Title: Protein content of human H1944 lung adenocarcinoma cells after hormone deprivation (rows 1–110 of 2662)

NCI-H1944 is a human lung adenocarcinoma cell line. The cells were kept in medium with charcoal-stripped serum to remove steroid hormones and then given vehicle only, as the untreated reference for a glucocorticoid treatment. Whole-cell lysates were measured by label-free mass spectrometry.

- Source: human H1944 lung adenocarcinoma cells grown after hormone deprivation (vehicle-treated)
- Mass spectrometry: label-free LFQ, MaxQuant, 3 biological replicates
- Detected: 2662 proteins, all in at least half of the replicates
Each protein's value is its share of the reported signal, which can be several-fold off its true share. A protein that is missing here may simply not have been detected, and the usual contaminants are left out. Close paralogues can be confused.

{"Symbol": "ACTG1", "Accession": "P63261", "Protein name": "Actin, cytoplasmic 2", "Abundance (%)": 3.2, "Detected in": "3/3"}
{"Symbol": "KRT8", "Accession": "P05787", "Protein name": "Keratin, type II cytoskeletal 8", "Abundance (%)": 1.6, "Detected in": "3/3"}
{"Symbol": "H2BC9/H2BC15/H2BC4/…", "Accession": "Q93079", "Protein name": "Histone H2B type 1-H", "Abundance (%)": 1.4, "Detected in": "3/3"}
{"Symbol": "LDHA", "Accession": "P00338", "Protein name": "L-lactate dehydrogenase A chain", "Abundance (%)": 1.1, "Detected in": "3/3"}
{"Symbol": "ENO1", "Accession": "P06733", "Protein name": "Alpha-enolase", "Abundance (%)": 1, "Detected in": "3/3"}
{"Symbol": "H2AC11/H2AC14/H2AC12/…", "Accession": "P0C0S8", "Protein name": "Histone H2A type 1", "Abundance (%)": 0.98, "Detected in": "3/3"}
{"Symbol": "NPM1", "Accession": "P06748", "Protein name": "Nucleophosmin", "Abundance (%)": 0.93, "Detected in": "3/3"}
{"Symbol": "H4C1", "Accession": "P62805", "Protein name": "Histone H4", "Abundance (%)": 0.87, "Detected in": "3/3"}
{"Symbol": "EEF1A1/EEF1A1P5", "Accession": "P68104", "Protein name": "Elongation factor 1-alpha 1", "Abundance (%)": 0.85, "Detected in": "3/3"}
{"Symbol": "KRT18", "Accession": "P05783", "Protein name": "Keratin, type I cytoskeletal 18", "Abundance (%)": 0.8, "Detected in": "3/3"}
{"Symbol": "HSPD1", "Accession": "P10809", "Protein name": "60 kDa heat shock protein, mitochondrial", "Abundance (%)": 0.78, "Detected in": "3/3"}
{"Symbol": "TPI1", "Accession": "P60174", "Protein name": "Triosephosphate isomerase", "Abundance (%)": 0.77, "Detected in": "3/3"}
{"Symbol": "H3C15", "Accession": "Q71DI3", "Protein name": "Histone H3.2", "Abundance (%)": 0.76, "Detected in": "3/3"}
{"Symbol": "HSP90AB1", "Accession": "P08238", "Protein name": "Heat shock protein HSP 90-beta", "Abundance (%)": 0.75, "Detected in": "3/3"}
{"Symbol": "AKR1C1", "Accession": "Q04828", "Protein name": "Aldo-keto reductase family 1 member C1", "Abundance (%)": 0.74, "Detected in": "3/3"}
{"Symbol": "S100A6", "Accession": "P06703", "Protein name": "Protein S100-A6", "Abundance (%)": 0.67, "Detected in": "3/3"}
{"Symbol": "HSPA8", "Accession": "P11142", "Protein name": "Heat shock cognate 71 kDa protein", "Abundance (%)": 0.65, "Detected in": "3/3"}
{"Symbol": "LDHB", "Accession": "P07195", "Protein name": "L-lactate dehydrogenase B chain", "Abundance (%)": 0.64, "Detected in": "3/3"}
{"Symbol": "GAPDH", "Accession": "P04406", "Protein name": "Glyceraldehyde-3-phosphate dehydrogenase", "Abundance (%)": 0.64, "Detected in": "3/3"}
{"Symbol": "AKR1B10", "Accession": "O60218", "Protein name": "Aldo-keto reductase family 1 member B10", "Abundance (%)": 0.64, "Detected in": "3/3"}
{"Symbol": "TXN", "Accession": "P10599", "Protein name": "Thioredoxin", "Abundance (%)": 0.59, "Detected in": "3/3"}
{"Symbol": "RPS27A/UBC/UBB/…", "Accession": "P62979", "Protein name": "Ubiquitin-ribosomal protein eS31 fusion protein", "Abundance (%)": 0.57, "Detected in": "3/3"}
{"Symbol": "TKT", "Accession": "P29401", "Protein name": "Transketolase", "Abundance (%)": 0.56, "Detected in": "3/3"}
{"Symbol": "CSE1L", "Accession": "P55060", "Protein name": "Exportin-2", "Abundance (%)": 0.54, "Detected in": "3/3"}
{"Symbol": "HNRNPC", "Accession": "P07910", "Protein name": "Heterogeneous nuclear ribonucleoproteins C1/C2", "Abundance (%)": 0.52, "Detected in": "3/3"}
{"Symbol": "HSP90B1", "Accession": "P14625", "Protein name": "Endoplasmin", "Abundance (%)": 0.49, "Detected in": "3/3"}
{"Symbol": "PRDX1", "Accession": "Q06830", "Protein name": "Peroxiredoxin-1", "Abundance (%)": 0.48, "Detected in": "3/3"}
{"Symbol": "PKM", "Accession": "P14618", "Protein name": "Pyruvate kinase PKM", "Abundance (%)": 0.44, "Detected in": "3/3"}
{"Symbol": "TUBA1C", "Accession": "Q9BQE3", "Protein name": "Tubulin alpha-1C chain", "Abundance (%)": 0.44, "Detected in": "3/3"}
{"Symbol": "RPL7", "Accession": "P18124", "Protein name": "Large ribosomal subunit protein uL30", "Abundance (%)": 0.43, "Detected in": "3/3"}
{"Symbol": "H1-3", "Accession": "P16402", "Protein name": "Histone H1.3", "Abundance (%)": 0.43, "Detected in": "3/3"}
{"Symbol": "SLC3A2", "Accession": "P08195", "Protein name": "Amino acid transporter heavy chain SLC3A2", "Abundance (%)": 0.42, "Detected in": "3/3"}
{"Symbol": "YWHAZ", "Accession": "P63104", "Protein name": "14-3-3 protein zeta/delta", "Abundance (%)": 0.41, "Detected in": "3/3"}
{"Symbol": "ALDOA", "Accession": "P04075", "Protein name": "Fructose-bisphosphate aldolase A", "Abundance (%)": 0.39, "Detected in": "3/3"}
{"Symbol": "PPIA", "Accession": "P62937", "Protein name": "Peptidyl-prolyl cis-trans isomerase A", "Abundance (%)": 0.37, "Detected in": "3/3"}
{"Symbol": "SFN", "Accession": "P31947", "Protein name": "14-3-3 protein sigma", "Abundance (%)": 0.37, "Detected in": "3/3"}
{"Symbol": "HSPA5", "Accession": "P11021", "Protein name": "Endoplasmic reticulum chaperone BiP", "Abundance (%)": 0.36, "Detected in": "3/3"}
{"Symbol": "CPS1", "Accession": "P31327", "Protein name": "Carbamoyl-phosphate synthase [ammonia], mitochondrial", "Abundance (%)": 0.35, "Detected in": "3/3"}
{"Symbol": "TUBB4B", "Accession": "P68371", "Protein name": "Tubulin beta-4B chain", "Abundance (%)": 0.35, "Detected in": "3/3"}
{"Symbol": "CANX", "Accession": "P27824", "Protein name": "Calnexin", "Abundance (%)": 0.32, "Detected in": "3/3"}
{"Symbol": "ACTN4", "Accession": "O43707", "Protein name": "Alpha-actinin-4", "Abundance (%)": 0.32, "Detected in": "3/3"}
{"Symbol": "ANXA2/ANXA2P2", "Accession": "P07355", "Protein name": "Annexin A2", "Abundance (%)": 0.32, "Detected in": "3/3"}
{"Symbol": "CES1", "Accession": "P23141", "Protein name": "Liver carboxylesterase 1", "Abundance (%)": 0.31, "Detected in": "3/3"}
{"Symbol": "HNRNPA2B1", "Accession": "P22626", "Protein name": "Heterogeneous nuclear ribonucleoproteins A2/B1", "Abundance (%)": 0.31, "Detected in": "3/3"}
{"Symbol": "UGDH", "Accession": "O60701", "Protein name": "UDP-glucose 6-dehydrogenase", "Abundance (%)": 0.31, "Detected in": "3/3"}
{"Symbol": "SLC25A6", "Accession": "P12236", "Protein name": "ADP/ATP translocase 3", "Abundance (%)": 0.29, "Detected in": "3/3"}
{"Symbol": "IDH1", "Accession": "O75874", "Protein name": "Isocitrate dehydrogenase [NADP] cytoplasmic", "Abundance (%)": 0.29, "Detected in": "3/3"}
{"Symbol": "GSTP1", "Accession": "P09211", "Protein name": "Glutathione S-transferase P", "Abundance (%)": 0.28, "Detected in": "3/3"}
{"Symbol": "BLVRB", "Accession": "P30043", "Protein name": "Flavin reductase (NADPH)", "Abundance (%)": 0.28, "Detected in": "3/3"}
{"Symbol": "HSPA9", "Accession": "P38646", "Protein name": "Stress-70 protein, mitochondrial", "Abundance (%)": 0.28, "Detected in": "3/3"}
{"Symbol": "H1-5", "Accession": "P16401", "Protein name": "Histone H1.5", "Abundance (%)": 0.28, "Detected in": "3/3"}
{"Symbol": "P4HB", "Accession": "P07237", "Protein name": "Protein disulfide-isomerase", "Abundance (%)": 0.27, "Detected in": "3/3"}
{"Symbol": "HSPE1", "Accession": "P61604", "Protein name": "10 kDa heat shock protein, mitochondrial", "Abundance (%)": 0.27, "Detected in": "3/3"}
{"Symbol": "ACTB", "Accession": "P60709", "Protein name": "Actin, cytoplasmic 1", "Abundance (%)": 0.26, "Detected in": "2/3"}
{"Symbol": "TPM4", "Accession": "P67936", "Protein name": "Tropomyosin alpha-4 chain", "Abundance (%)": 0.26, "Detected in": "3/3"}
{"Symbol": "BASP1", "Accession": "P80723", "Protein name": "Brain acid soluble protein 1", "Abundance (%)": 0.26, "Detected in": "3/3"}
{"Symbol": "PGK1", "Accession": "P00558", "Protein name": "Phosphoglycerate kinase 1", "Abundance (%)": 0.26, "Detected in": "3/3"}
{"Symbol": "RPS8", "Accession": "P62241", "Protein name": "Small ribosomal subunit protein eS8", "Abundance (%)": 0.26, "Detected in": "3/3"}
{"Symbol": "MDH2", "Accession": "P40926", "Protein name": "Malate dehydrogenase, mitochondrial", "Abundance (%)": 0.26, "Detected in": "3/3"}
{"Symbol": "HSPA1A/HSPA1B", "Accession": "P0DMV8", "Protein name": "Heat shock 70 kDa protein 1A", "Abundance (%)": 0.25, "Detected in": "3/3"}
{"Symbol": "NAMPT", "Accession": "P43490", "Protein name": "Nicotinamide phosphoribosyltransferase", "Abundance (%)": 0.25, "Detected in": "3/3"}
{"Symbol": "HNRNPD", "Accession": "Q14103", "Protein name": "Heterogeneous nuclear ribonucleoprotein D0", "Abundance (%)": 0.25, "Detected in": "3/3"}
{"Symbol": "HNRNPU", "Accession": "Q00839", "Protein name": "Heterogeneous nuclear ribonucleoprotein U", "Abundance (%)": 0.24, "Detected in": "3/3"}
{"Symbol": "CALR", "Accession": "P27797", "Protein name": "Calreticulin", "Abundance (%)": 0.24, "Detected in": "3/3"}
{"Symbol": "SQSTM1", "Accession": "Q13501", "Protein name": "Sequestosome-1", "Abundance (%)": 0.24, "Detected in": "3/3"}
{"Symbol": "PHB2", "Accession": "Q99623", "Protein name": "Prohibitin-2", "Abundance (%)": 0.23, "Detected in": "3/3"}
{"Symbol": "IMMT", "Accession": "Q16891", "Protein name": "MICOS complex subunit MIC60", "Abundance (%)": 0.23, "Detected in": "3/3"}
{"Symbol": "SLC7A5", "Accession": "Q01650", "Protein name": "Large neutral amino acids transporter small subunit 1", "Abundance (%)": 0.23, "Detected in": "3/3"}
{"Symbol": "SET", "Accession": "Q01105", "Protein name": "Protein SET", "Abundance (%)": 0.23, "Detected in": "3/3"}
{"Symbol": "RAB10", "Accession": "P61026", "Protein name": "Ras-related protein Rab-10", "Abundance (%)": 0.23, "Detected in": "3/3"}
{"Symbol": "TAGLN2", "Accession": "P37802", "Protein name": "Transgelin-2", "Abundance (%)": 0.23, "Detected in": "3/3"}
{"Symbol": "RPS4X", "Accession": "P62701", "Protein name": "Small ribosomal subunit protein eS4, X isoform", "Abundance (%)": 0.23, "Detected in": "3/3"}
{"Symbol": "RPL4", "Accession": "P36578", "Protein name": "Large ribosomal subunit protein uL4", "Abundance (%)": 0.23, "Detected in": "3/3"}
{"Symbol": "RPL13", "Accession": "P26373", "Protein name": "Large ribosomal subunit protein eL13", "Abundance (%)": 0.22, "Detected in": "3/3"}
{"Symbol": "RPLP1", "Accession": "P05386", "Protein name": "Large ribosomal subunit protein P1", "Abundance (%)": 0.22, "Detected in": "3/3"}
{"Symbol": "RPL19", "Accession": "P84098", "Protein name": "Large ribosomal subunit protein eL19", "Abundance (%)": 0.22, "Detected in": "3/3"}
{"Symbol": "LMNA", "Accession": "P02545", "Protein name": "Prelamin-A/C", "Abundance (%)": 0.22, "Detected in": "3/3"}
{"Symbol": "HSP90AA1", "Accession": "P07900", "Protein name": "Heat shock protein HSP 90-alpha", "Abundance (%)": 0.21, "Detected in": "3/3"}
{"Symbol": "PDIA3", "Accession": "P30101", "Protein name": "Protein disulfide-isomerase A3", "Abundance (%)": 0.21, "Detected in": "3/3"}
{"Symbol": "ANXA1", "Accession": "P04083", "Protein name": "Annexin A1", "Abundance (%)": 0.21, "Detected in": "3/3"}
{"Symbol": "COX4I1", "Accession": "P13073", "Protein name": "Cytochrome c oxidase subunit 4 isoform 1, mitochondrial", "Abundance (%)": 0.21, "Detected in": "3/3"}
{"Symbol": "TCP1", "Accession": "P17987", "Protein name": "T-complex protein 1 subunit alpha", "Abundance (%)": 0.21, "Detected in": "3/3"}
{"Symbol": "G6PD", "Accession": "P11413", "Protein name": "Glucose-6-phosphate 1-dehydrogenase", "Abundance (%)": 0.21, "Detected in": "3/3"}
{"Symbol": "RPL6", "Accession": "Q02878", "Protein name": "Large ribosomal subunit protein eL6", "Abundance (%)": 0.2, "Detected in": "3/3"}
{"Symbol": "SOD2", "Accession": "P04179", "Protein name": "Superoxide dismutase [Mn], mitochondrial", "Abundance (%)": 0.2, "Detected in": "3/3"}
{"Symbol": "VDAC1", "Accession": "P21796", "Protein name": "Non-selective voltage-gated ion channel VDAC1", "Abundance (%)": 0.2, "Detected in": "3/3"}
{"Symbol": "ASPH", "Accession": "Q12797", "Protein name": "Aspartyl/asparaginyl beta-hydroxylase", "Abundance (%)": 0.19, "Detected in": "3/3"}
{"Symbol": "HNRNPA1/HNRNPA1L2", "Accession": "P09651", "Protein name": "Heterogeneous nuclear ribonucleoprotein A1", "Abundance (%)": 0.19, "Detected in": "3/3"}
{"Symbol": "NCL", "Accession": "P19338", "Protein name": "Nucleolin", "Abundance (%)": 0.19, "Detected in": "3/3"}
{"Symbol": "AKR1C3", "Accession": "P42330", "Protein name": "Aldo-keto reductase family 1 member C3", "Abundance (%)": 0.19, "Detected in": "3/3"}
{"Symbol": "TUBB8", "Accession": "Q3ZCM7", "Protein name": "Tubulin beta-8 chain", "Abundance (%)": 0.19, "Detected in": "2/3"}
{"Symbol": "CALM3/CALM2/CALM1", "Accession": "P0DP25", "Protein name": "Calmodulin-3", "Abundance (%)": 0.19, "Detected in": "3/3"}
{"Symbol": "MIF", "Accession": "P14174", "Protein name": "Macrophage migration inhibitory factor", "Abundance (%)": 0.19, "Detected in": "3/3"}
{"Symbol": "RPL23", "Accession": "P62829", "Protein name": "Large ribosomal subunit protein uL14", "Abundance (%)": 0.19, "Detected in": "3/3"}
{"Symbol": "TUBB", "Accession": "P07437", "Protein name": "Tubulin beta chain", "Abundance (%)": 0.19, "Detected in": "3/3"}
{"Symbol": "RPS14", "Accession": "P62263", "Protein name": "Small ribosomal subunit protein uS11", "Abundance (%)": 0.19, "Detected in": "3/3"}
{"Symbol": "RPL18", "Accession": "Q07020", "Protein name": "Large ribosomal subunit protein eL18", "Abundance (%)": 0.19, "Detected in": "3/3"}
{"Symbol": "FUS", "Accession": "P35637", "Protein name": "RNA-binding protein FUS", "Abundance (%)": 0.19, "Detected in": "3/3"}
{"Symbol": "SLC25A3", "Accession": "Q00325", "Protein name": "Solute carrier family 25 member 3", "Abundance (%)": 0.19, "Detected in": "3/3"}
{"Symbol": "YWHAB", "Accession": "P31946", "Protein name": "14-3-3 protein beta/alpha", "Abundance (%)": 0.18, "Detected in": "3/3"}
{"Symbol": "S100A11", "Accession": "P31949", "Protein name": "Protein S100-A11", "Abundance (%)": 0.18, "Detected in": "3/3"}
{"Symbol": "IFITM3", "Accession": "Q01628", "Protein name": "Interferon-induced transmembrane protein 3", "Abundance (%)": 0.18, "Detected in": "3/3"}
{"Symbol": "TXNRD1", "Accession": "Q16881", "Protein name": "Thioredoxin reductase 1, cytoplasmic", "Abundance (%)": 0.18, "Detected in": "3/3"}
{"Symbol": "RPL15", "Accession": "P61313", "Protein name": "Large ribosomal subunit protein eL15", "Abundance (%)": 0.18, "Detected in": "3/3"}
{"Symbol": "PPIB", "Accession": "P23284", "Protein name": "Peptidyl-prolyl cis-trans isomerase B", "Abundance (%)": 0.18, "Detected in": "3/3"}
{"Symbol": "RAN", "Accession": "P62826", "Protein name": "GTP-binding nuclear protein Ran", "Abundance (%)": 0.18, "Detected in": "3/3"}
{"Symbol": "ATP5F1A", "Accession": "P25705", "Protein name": "ATP synthase F(1) complex subunit alpha, mitochondrial", "Abundance (%)": 0.18, "Detected in": "3/3"}
{"Symbol": "FLNA", "Accession": "P21333", "Protein name": "Filamin-A", "Abundance (%)": 0.18, "Detected in": "3/3"}
{"Symbol": "TALDO1", "Accession": "P37837", "Protein name": "Transaldolase", "Abundance (%)": 0.18, "Detected in": "3/3"}
{"Symbol": "SOD1", "Accession": "P00441", "Protein name": "Superoxide dismutase [Cu-Zn]", "Abundance (%)": 0.18, "Detected in": "3/3"}

Besides the usual cytoskeletal, glycolytic and chaperone proteins, the aldo-keto reductases AKR1C1 and AKR1B10 rank high, as do the detoxifying enzymes thioredoxin and peroxiredoxin-1. The urea cycle enzyme CPS1 and liver carboxylesterase CES1, uncommon in many cell lines, are also abundant here.